**Chlamydomonas reinhardtii CHLREDRAFT_194003 – Predicted protein [A8JCP3]**

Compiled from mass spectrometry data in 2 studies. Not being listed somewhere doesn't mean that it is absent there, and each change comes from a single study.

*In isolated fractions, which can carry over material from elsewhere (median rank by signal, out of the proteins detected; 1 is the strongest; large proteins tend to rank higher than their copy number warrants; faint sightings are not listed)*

  cultured cells, culture medium — no. 200 of 690 (1 study)

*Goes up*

  0.2 M NaCl for 18 h vs time-matched control without added NaCl, in cultures of Chlamydomonas reinhardtii low-starch strain CC-4325 sta1-1 grown in TAP medium: 1.5× (n=2)
  0.2 M NaCl for 18 h vs onset of NaCl stress (0 h), in cultures of Chlamydomonas reinhardtii low-starch strain CC-4325 sta1-1 grown in TAP medium: 1.4× (n=2)